SAYSD1, SAYSvFN domain-containing protein 1, Homo sapiens

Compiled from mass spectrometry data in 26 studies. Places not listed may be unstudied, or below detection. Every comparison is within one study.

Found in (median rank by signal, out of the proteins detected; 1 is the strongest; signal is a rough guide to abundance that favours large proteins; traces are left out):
• testis  rank 3100 of 5700 (1 study)
• valve interstitial cells  rank 4300 of 7600 (1 study)
• breast tumor  rank 4400 of 6700 (1 study)
• microglia  rank 4900 of 7200 (1 study)
• HAP1 cells  rank 4900 of 7100 (1 study)
• DAOY cells  rank 4900 of 7000 (1 study)
• MCF-7 cells  rank 5200 of 7800 (1 study)
• iPSC-derived cardiomyocytes  rank 7400 of 11000 (1 study)

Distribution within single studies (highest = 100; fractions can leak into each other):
• HCC1569 cells 100, HCC1187 cells 82, HCC1937 cells 41, HCC1954 cells 39, down to SK-BR-3 cells 20
• A3 cells 100, HPB-ALL cells 96, TALL-104 cells 84, P12-ICHIKAWA cells 81, down to REH cells 16

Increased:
• human HCT116 cells with auxin-inducible degron-tagged UPF1; auxin-induced UPF1 depletion (24 h) vs DMSO: 1.7-fold (n=4)
• human HEK293 cells; ATP5F1B knockout vs wild type: 2-fold (n=3)
• human HEK293 cells; SDHA knockout vs control: 2.4-fold (n=3)
• human HT-1080 fibrosarcoma cells; RSL3 vs vehicle (DMSO): 1.4-fold (n=3)
• human Huh7 hepatoma cells; MERS-CoV infection (24 h) vs mock: 1.3-fold (n=3)
• proliferative early-passage human IMR90 lung fibroblasts; serum starvation (0.01% FBS, 1 day) vs complete medium: 1.9-fold (n=3)
• human NCI-H1944 lung adenocarcinoma cells; IFN-γ (48 h) vs no IFN-γ, both with PTP4A1 siRNA: 1.3-fold (n=3)
• human OCI-Ly8 diffuse large B cell lymphoma cells; EZH2 inhibitor vs DMSO: 1.5-fold (n=4)
• human OCI-Ly8 diffuse large B cell lymphoma cells; DOT1L inhibitor plus EZH2 inhibitor vs DMSO: 1.7-fold (n=4)
• human PSN1 pancreatic cancer cells; JNJ-64619178 plus indisulam (96 h) vs DMSO: 1.8-fold (n=8)
• human SU-DHL-6 diffuse large B cell lymphoma cells; DOT1L inhibitor plus EZH2 inhibitor vs DMSO: 1.7-fold (n=4)
• human U2OS cells; Bardoxolone vs DMSO: 1.7-fold (n=4)

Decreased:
• human GSC456 glioblastoma stem cells; YRDC knockdown vs control knockdown, both in high threonine medium: 1.5-fold (n=4)
• human HCC827 lung adenocarcinoma cells; gefitinib-resistant HCC827/GR vs parental HCC827: 4.9-fold (n=3)
• human induced pluripotent stem cells 201B7 vs human dermal fibroblasts HDF1388 in culture; iPSC 201B7 vs parental dermal fibroblasts: 2.7-fold (n=3)
• human MDA-MB-231 breast cancer cells; CD44 siRNA knockdown vs control: 1.3-fold (n=3)
• human PaTu-8988T pancreatic cancer cells; 5 uM brequinar (24 h) vs DMSO: 1.4-fold (n=3)

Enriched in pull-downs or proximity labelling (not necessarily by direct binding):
• anti-HA pull-downs from human A549 cells expressing HA-tagged viral proteins; HA-SARS-CoV ORF3a pull-down vs control pull-down: quantified only in SARS ORF3a (n=4)
• streptavidin pull-downs from human cells with doxycycline-induced NRAS Q61R expression after 14 days of senescence induction; 673A-MA probe pull-down vs DMSO no-probe control: quantified only in 673A-MA probe (n=4)